Title: Effect of the complement inhibitor CR2-Crry on the mouse brain proteome after repetitive mild closed head injury

Adult male C57BL/6 mice received 12 mild closed head impacts and were then given five intraperitoneal injections of CR2-Crry or vehicle over the following two weeks. CR2-Crry is a fusion of the C3d-binding region of complement receptor 2 with the mouse complement regulator Crry, so it concentrates at sites of complement activation and inhibits C3 convertases there. Whole brains were collected 21 days after the last impact and compared between the two injured groups by label-free proteomics.

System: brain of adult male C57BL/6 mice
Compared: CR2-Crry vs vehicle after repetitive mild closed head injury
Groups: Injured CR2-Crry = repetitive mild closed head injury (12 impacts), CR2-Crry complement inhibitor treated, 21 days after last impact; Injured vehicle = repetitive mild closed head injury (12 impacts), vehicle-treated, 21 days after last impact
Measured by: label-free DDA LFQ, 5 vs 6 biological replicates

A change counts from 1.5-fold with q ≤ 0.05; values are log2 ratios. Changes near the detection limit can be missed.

Of 2894 proteins tested, none was higher and 2 lower in “Injured CR2-Crry” than in “Injured vehicle”.

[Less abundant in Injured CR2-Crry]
Gene name,Protein name,Log2 fold change,q
Slc25a13,"Electrogenic aspartate/glutamate antiporter SLC25A13, mitochondrial",-0.8,0.05
Ndufb11,"NADH dehydrogenase [ubiquinone] 1 beta subcomplex subunit 11, mitochondrial",-0.6,0.05

Two proteins pass the test, both mitochondrial: the aspartate/glutamate carrier Slc25a13 and the complex I subunit Ndufb11 are lower with CR2-Crry. Slc25a13 is also raised by the injury itself, so its lower level under treatment points toward the uninjured state.